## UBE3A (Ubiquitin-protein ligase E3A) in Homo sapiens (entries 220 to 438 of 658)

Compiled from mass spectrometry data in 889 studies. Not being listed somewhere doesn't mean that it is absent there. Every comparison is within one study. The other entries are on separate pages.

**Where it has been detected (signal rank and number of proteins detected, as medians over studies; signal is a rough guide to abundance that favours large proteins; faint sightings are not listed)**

iPSC-derived microglia — #2200 of 6700 (2 studies, 1500 to 2900)
SIG-M5 cells — #2100 of 5800 (1 study)
tumor — #2100 of 6200 (1 study)
HFFF2 cells — #2200 of 6700 (1 study)
KARPAS-45 cells — #1600 of 3400 (1 study)
A549 cells (Homo sapiens with Influenza A virus) — #2300 of 7100 (4 studies, 2100 to 3300)
Ishikawa cells — #2000 of 5400 (2 studies, 1400 to 2500)
HT-29 cells — #2400 of 7500 (5 studies, 1100 to 2800)
MKL-1 cells (Homo sapiens with Merkel cell polyomavirus) — #1700 of 3900 (1 study)
TIG-3 cells — #2200 of 6700 (1 study)
DU145 cells — #2200 of 6200 (2 studies, 2100 to 2200)
SK-MEL-2 cells — #2200 of 6600 (1 study)
iPSC-derived myoblasts — #2100 of 5700 (1 study)
A2780 cells — #2400 of 7300 (3 studies, 2000 to 2700)
myocardium — #2100 of 6000 (1 study)
MO3.13 cells — #1500 of 3100 (1 study)
HEK293A cells — #1800 of 4400 (1 study)
iPS cells — #1700 of 3800 (4 studies, 1400 to 2500)
prefrontal cortex — #2600 of 8500 (1 study)
UPMD2 cells — #1600 of 3200 (1 study)
pancreatic duct-like organoids — #2000 of 5200 (2 studies, 1500 to 2500)
PC-3 cells — #2200 of 6400 (9 studies, middle half 2000 to 2400)
NB4 cells — #2200 of 6000 (1 study)
prostate cancer cells — #2500 of 8400 (2 studies, 2100 to 3000)
ML-2 cells — #2100 of 5800 (1 study)
left atrium — #2000 of 5300 (1 study)
SK-N-BE(2) cells (Homo sapiens with Human alphaherpesvirus 3) — #2100 of 5600 (1 study)
HEL cells — #2100 of 5500 (1 study)
enteroids — #2200 of 6300 (1 study)
HMy2.C1R cells — #2500 of 7700 (1 study)
SW1463 cells — #2600 of 8600 (1 study)
A549-hACE2 cells (Homo sapiens with Severe acute respiratory syndrome coronavirus 2) — #2300 of 6700 (1 study)
MOLM-13 cells — #2500 of 7600 (2 studies, 2100 to 2800)
naive T cells — #2100 of 5400 (1 study)
naive pluripotent stem cells — #1900 of 4300 (1 study)
CD8+ T cells — #1500 of 2900 (1 study)
left ventricle myocardium — #1500 of 2700 (2 studies, 1200 to 1800)
stem cell-derived cardiomyocyte aggregates — #1800 of 4000 (1 study)
heart left ventricle — #2100 of 5500 (3 studies, 1300 to 2500)
KG-1a cells — #2200 of 6000 (1 study)
mobilized peripheral blood CD34+ cells — #2600 of 8300 (1 study)
mammary xenograft tumor (Homo sapiens with Mus musculus) — #2600 of 8100 (1 study)
prostate cancer organoids — #2400 of 7100 (1 study)
melanoma — #2500 of 7400 (2 studies, 1400 to 3500)
astrocytes — #2100 of 5600 (1 study)
ventricular zone — #1500 of 2600 (1 study)
KG-1 cells — #2200 of 6000 (1 study)
kidney cortex — #2300 of 6200 (1 study)
BxPC-3 cells — #1700 of 3400 (2 studies, 1400 to 2000)
T cells — #1900 of 4200 (6 studies, 1300 to 3100)
22Rv1 cells — #2100 of 5600 (6 studies, 1300 to 3400)
sperm — #1900 of 4500 (6 studies, 760 to 2700)
MM.1S cells — #2100 of 5400 (7 studies, 890 to 2600)
UPMM2 cells — #1600 of 3000 (1 study)
Huh7 cells (Homo sapiens with Severe acute respiratory syndrome coronavirus 2) — #2500 of 7600 (1 study)
LP-1 cells — #2600 of 8100 (1 study)
ME-1 cells — #2200 of 5800 (1 study)
iPSC-derived midbrain dopaminergic neurons — #2400 of 6800 (2 studies, 2000 to 2800)
293T cells (Homo sapiens with Severe acute respiratory syndrome coronavirus 2) — #2500 of 7600 (1 study)
colon organoids — #2100 of 5400 (2 studies, 1800 to 2500)
UPMM3 cells — #1700 of 3200 (1 study)
THP-1 cells — #2300 of 6100 (10 studies, middle half 1800 to 2700)
MelJuSo cells — #2100 of 5000 (2 studies, 1900 to 2300)
memory T cells — #2200 of 5500 (1 study)
monocyte-derived macrophages — #2200 of 5800 (5 studies, 1900 to 3800)
1321N1 cells — #3100 of 11000 (1 study)
glioma stem cells — #2500 of 7000 (3 studies, 2100 to 2800)
293T cells — #2600 of 7600 (1 study)
HLE-B3 cells — #2000 of 4600 (1 study)
ALL-SIL cells — #1700 of 3300 (1 study)
PLB-985 cells — #2300 of 5900 (1 study)
SK-MEL-147 cells — #2600 of 8000 (1 study)
Purkinje cells — #1700 of 3400 (1 study)
SD-1 cells — #2200 of 5700 (1 study)
SeAx cells — #1800 of 3500 (1 study)
skin — #2100 of 5000 (4 studies, 1200 to 3000)
colon goblet cells — #2500 of 6800 (1 study)
HPB-ALL cells — #1700 of 3200 (1 study)
A549-hACE2 cells — #2500 of 6700 (1 study)
LUHMES cells — #2100 of 4700 (2 studies, 1800 to 2400)
OCI-AML2 cells — #2200 of 5200 (2 studies, 2000 to 2400)
SKM-1 cells — #2300 of 6000 (1 study)
MV4-11 cells — #2500 of 6700 (5 studies, 1800 to 3600)
AML cells — #2300 of 5800 (4 studies, 980 to 2700)
pancreatic tumor — #2700 of 8200 (2 studies, 2200 to 3300)
MEG-01 cells — #2600 of 7300 (2 studies, 2200 to 3000)
urothelial tumoroids — #1900 of 3800 (1 study)
SK-BR-3 cells — #2300 of 5700 (2 studies, 990 to 3600)
LS174T cells — #2100 of 4700 (2 studies, 1900 to 2300)
granulosa cells — #2200 of 5200 (2 studies, 2000 to 2400)
substantia nigra — #2200 of 5000 (2 studies, 2000 to 2300)
H1792 cells — #1600 of 2900 (1 study)
olfactory mucosa — #1800 of 3300 (1 study)
LOUCY cells — #1800 of 3600 (1 study)
OE19 cells — #1700 of 3200 (1 study)
hematopoietic stem cells — #1800 of 3500 (1 study)
muscle-tendon tissue — #1700 of 3000 (1 study)
skeletal muscle — #1900 of 3700 (6 studies, 1200 to 2500)
HCT-15 cells — #2300 of 5400 (1 study)
P12-ICHIKAWA cells — #1800 of 3300 (1 study)
CCRF-CEM cells — #1900 of 3600 (1 study)
fibroblasts — #2600 of 7000 (4 studies, 1600 to 3200)
dentate gyrus — #2200 of 4900 (1 study)
Flp-In 293 cells — #2700 of 7700 (1 study)
BLM cells — #2800 of 7700 (1 study)
SUP-T1 cells — #1600 of 2700 (2 studies, 1600 to 1700)
H1299 cells — #2700 of 7500 (2 studies, 2200 to 3300)
lung tumor — #2600 of 6600 (3 studies, 1800 to 2800)
trophectoderm-like cells — #2900 of 8600 (1 study)
iPSC-derived endothelial cells — #2600 of 6700 (1 study)
A549 cells (Homo sapiens with Human adenovirus C serotype 5) — #2400 of 5600 (1 study)
CD4+CCR6+ T cells — #2300 of 5000 (1 study)
NCH82 cells — #1600 of 2600 (1 study)
BE(2)-C cells — #2400 of 5400 (2 studies, 2000 to 2700)
U-87 MG cells — #2800 of 7900 (2 studies, 2000 to 3600)
peripheral blood AML blasts — #2400 of 5500 (1 study)
N/TERT keratinocytes — #2200 of 4700 (1 study)
iPSC-derived midbrain progenitor cells — #2600 of 6700 (1 study)
SW48 cells — #1900 of 3400 (1 study)
PC-3 and PC-3M cells — #1700 of 2600 (1 study)
cartilage chondrocytes — #1800 of 3100 (1 study)
cerebral cortex — #2400 of 5600 (3 studies, 2000 to 2600)
macrophages — #1900 of 3600 (2 studies, 1600 to 2300)
A549 cells (Homo sapiens with Influenza B virus) — #2400 of 5300 (1 study)
ERα-CALUX cells — #2200 of 4700 (1 study)
cholangiocytes — #2800 of 7500 (1 study)
gastric cancer cell lines — #2800 of 7500 (1 study)
ChiPS4 cells — #2000 of 3900 (1 study)
A549-ACE2 cells (Homo sapiens with Severe acute respiratory syndrome-related coronavirus) — #2300 of 4800 (1 study)
H4 cells — #2300 of 5100 (1 study)
PEER cells — #1900 of 3400 (1 study)
iPSC-derived cardiomyocytes — #2500 of 6000 (7 studies, 1700 to 2800)
pancreatic neuroendocrine neoplasm — #2700 of 7000 (1 study)
pericytes — #2600 of 6500 (1 study)
anterior lens capsule — #2400 of 5500 (1 study)
BJ fibroblasts — #1600 of 2500 (1 study)
OVCAR-3 cells — #3100 of 8700 (2 studies, 3000 to 3100)
HSB-2 cells — #1900 of 3300 (1 study)
pericytes (Homo sapiens with Human immunodeficiency virus 1 with Severe acute respiratory syndrome coronavirus 2) — #2700 of 6500 (1 study)
heart — #2200 of 4400 (3 studies, 1600 to 3000)
DLD-1 cells — #2200 of 4600 (7 studies, 1600 to 2700)
HEK293 cells — #2800 of 7100 (32 studies, middle half 2300 to 3300)
HBEC3-KT cells — #2200 of 4600 (1 study)
pericytes (Homo sapiens with Severe acute respiratory syndrome coronavirus 2) — #2700 of 6500 (1 study)
NCI-H1975 cells — #3000 of 7900 (1 study)
metastatic pancreatic ductal adenocarcinoma tumor — #2800 of 7000 (1 study)
LX-2 cells — #2800 of 7300 (2 studies, 2200 to 3500)
leukemic stem/progenitor cells — #2900 of 7800 (1 study)
lung — #3100 of 8800 (3 studies, 2800 to 3400)
DAOY cells — #2600 of 5900 (2 studies, 2400 to 2800)
left ventricle — #2400 of 5000 (5 studies, 1800 to 2400)
Caco-2 cells (Homo sapiens with Severe acute respiratory syndrome coronavirus 2) — #2400 of 5100 (4 studies, 1600 to 2600)
urothelial tumor cells — #2000 of 3700 (1 study)
MOLT-16 cells — #2000 of 3400 (1 study)
choroid plexus organoids — #2700 of 6300 (1 study)
meibomian gland carcinoma cells — #2100 of 3800 (1 study)
MCF-7 cells — #2700 of 6400 (21 studies, middle half 1900 to 2900)
HEK293 Flp-In cells — #3100 of 8400 (1 study)
A549 cells — #2800 of 6900 (21 studies, middle half 2400 to 2900)
SKOV3-IP1 cells — #2700 of 6300 (1 study)
T2 cells — #2300 of 4700 (1 study)
T-ALL cells — #2900 of 7500 (1 study)
OE33 cells — #2300 of 4600 (2 studies)
colon cancer cells — #2700 of 6100 (1 study)
CHLA-266 cells — #1800 of 2700 (1 study)
CD4+ CAR-T cells — #2400 of 5100 (1 study)
colorectal tumor — #2700 of 6100 (3 studies, 1200 to 2900)
RD cells — #3000 of 7700 (2 studies, 2800 to 3200)
OCI-AML3 cells — #2300 of 4300 (3 studies, 1600 to 2700)
temporal cortex — #2400 of 4800 (2 studies, 1900 to 2900)
transplanted colon organoids — #2400 of 4700 (1 study)
iPSC-derived astrocytes — #2900 of 6900 (2 studies, 2500 to 3200)
dental pulp stem cells — #2300 of 4400 (1 study)
RPE1 cells — #2500 of 5100 (2 studies, 1900 to 3000)
cancer-associated fibroblasts — #2800 of 6700 (2 studies, 2400 to 3300)
mitral valve — #1900 of 3000 (1 study)
CA1 region of hippocampus — #2500 of 5300 (1 study)
NCI-H1650 cells — #2000 of 3300 (1 study)
keratinocytes — #2400 of 4900 (1 study)
HepG2 cells — #2900 of 7000 (16 studies, middle half 2100 to 3100)
IMR-90 cells — #3000 of 7500 (1 study)
microglia — #3000 of 7200 (1 study)
MUTZ-3 cells — #2300 of 4200 (1 study)
frontal cortex — #2600 of 5500 (2 studies)
pancreatic cancer cells — #2900 of 7000 (2 studies, 2800 to 3100)
NCI-H292 cells — #2700 of 6000 (1 study)
AMO-1 cells — #2500 of 5300 (1 study)
fibroblasts (Homo sapiens with Human betaherpesvirus 5) — #2900 of 6900 (1 study)
A431 cells — #3100 of 7900 (3 studies, 3000 to 3200)
THP-1 macrophages — #2600 of 5500 (7 studies, 1800 to 3800)
pancreas — #2800 of 6200 (3 studies, 2400 to 3800)
brain — #2500 of 5100 (3 studies, 1700 to 3000)
peripheral blood leukemia cells — #2700 of 5600 (3 studies, 440 to 2700)
iPSC-derived macrophages — #2600 of 5300 (3 studies, 760 to 2600)
PNT1A cells — #2600 of 5300 (1 study)
H460 cells — #2900 of 6500 (1 study)
intestinal organoid monolayers (Homo sapiens with microbial community) — #2800 of 6300 (1 study)
dermal microvascular endothelial cells — #2900 of 6700 (2 studies, 1800 to 4000)
oral squamous cell carcinoma — #2400 of 4600 (1 study)
MD55A3 cells — #3100 of 7700 (1 study)
COR-L24 cells — #3300 of 8500 (1 study)
mature monocyte-derived dendritic cells (Homo sapiens with human herpesvirus 1) — #2200 of 3800 (1 study)
Huh7 cells — #3100 of 7500 (8 studies, middle half 2500 to 3400)
brain microvascular endothelial cells — #2500 of 4900 (5 studies, 1900 to 2800)
451Lu cells — #2300 of 4000 (1 study)
pancreatic islets — #2700 of 5800 (2 studies, 1900 to 3500)
liver spheroids — #2800 of 5900 (1 study)
hippocampus — #2300 of 4200 (3 studies, 2300 to 2400)
bone marrow stromal stem cells — #2200 of 3700 (1 study)
chronic lymphocytic leukemia cells — #2200 of 3800 (3 studies, 1900 to 2300)
colon mucosa — #2500 of 4600 (2 studies, 2300 to 2600)
QH cells — #2200 of 3500 (1 study)
colorectal adenoma — #2600 of 5200 (2 studies, 2300 to 3000)
A431/CCKBR cells — #2200 of 3500 (1 study)
92-1 cells — #2000 of 2900 (1 study)
liver — #2600 of 5200 (10 studies, middle half 2300 to 3300)
neuroepithelial stem cells — #2100 of 3200 (1 study)
Panc-1 cells — #3000 of 6600 (5 studies, 1500 to 3400)
HPNE cells — #2600 of 4900 (1 study)